**Protein CTR9 homolog (VIP6), Arabidopsis thaliana [B5X0I6]**

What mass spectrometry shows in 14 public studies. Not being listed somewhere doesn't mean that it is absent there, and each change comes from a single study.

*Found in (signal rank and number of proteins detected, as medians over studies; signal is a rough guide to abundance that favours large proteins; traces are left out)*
embryo  no. 590 of 1900 (1 study)
seedling  no. 2600 of 4800 (2 studies, 940 to 4200)
leaf  no. 2600 of 4300 (1 study)
cell suspension culture  no. 3300 of 4800 (1 study)
seed  no. 4200 of 7800 (1 study)
root  no. 4300 of 7800 (2 studies, 3600 to 5000)
whole plant  no. 5600 of 10000 (1 study)

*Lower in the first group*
Cvi-0 vs Col-0, imbibed seeds, polysomal fraction [seeds of Arabidopsis thaliana accession Cvi-0 vs seeds of Arabidopsis thaliana accession Col-0]: 3.3x (n=3)
nitrogen starvation vs control with nitrogen, in atg7 knockout [Arabidopsis thaliana plants]: quantified only in atg7 control (n=4)

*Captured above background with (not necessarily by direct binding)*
ACINUS-TurboID vs TurboID-YFP control [streptavidin pull-downs from 10-day-old Arabidopsis thaliana seedlings]: 5x (n=3)
PININ-TurboID vs TurboID-YFP control [streptavidin pull-downs from 10-day-old Arabidopsis thaliana seedlings]: 6.8x (n=3)
RSB-TurboID pull-down vs YFP-TurboID control [streptavidin pull-downs from biotin-treated Arabidopsis thaliana seedlings expressing TurboID fusions]: 2.6x (n=3)
CHR4 pull-down vs YFP alone [GFP-trap pull-downs from nuclei of Arabidopsis thaliana shoot tissue]: 6.7x (n=3)